Hcn4 (Potassium/sodium hyperpolarization-activated cyclic nucleotide-gated channel 4), Rattus norvegicus [Q9JKA7]

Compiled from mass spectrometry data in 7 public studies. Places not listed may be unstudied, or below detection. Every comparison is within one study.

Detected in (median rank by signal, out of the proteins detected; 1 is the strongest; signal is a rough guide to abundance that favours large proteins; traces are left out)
• heart ventricle  #1400 of 2100 (1 study)
• primitive heart tube  #3200 of 7100 (1 study)
• brain  #3200 of 6100 (2 studies, 2300 to 4200)
• cerebellar white matter  #3000 of 4900 (1 study)
• cerebellum molecular layer  #3200 of 5100 (1 study)
• INS-1E cells  #6100 of 10000 (1 study)

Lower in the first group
• thapsigargin 200 nM (24 h) vs untreated [rat INS-1E insulinoma cells]: 1.3-fold (n=2)

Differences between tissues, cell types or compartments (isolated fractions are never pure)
• membrane fraction vs total lysate [Rattus norvegicus INS-1E cells]: 1.9-fold higher (n=3)